SAUSA300_2402, Antitoxin in Staphylococcus aureus

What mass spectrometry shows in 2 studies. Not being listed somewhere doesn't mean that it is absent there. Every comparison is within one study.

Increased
• 6 µM L15 (5 h) vs DMSO — Staphylococcus aureus USA300 Lac (JE2) cells — 3x (n=4)

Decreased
• growth on bovine serum vs growth on BHI — Staphylococcus aureus JE2 (MRSA) cultures grown on agar — 21x (n=5)
• growth in milk vs growth on BHI — Staphylococcus aureus JE2 (MRSA) cultures grown on agar — 69x (n=5)
• growth in milk vs growth on bovine serum — Staphylococcus aureus JE2 (MRSA) cultures grown on agar — 2.8x (n=5)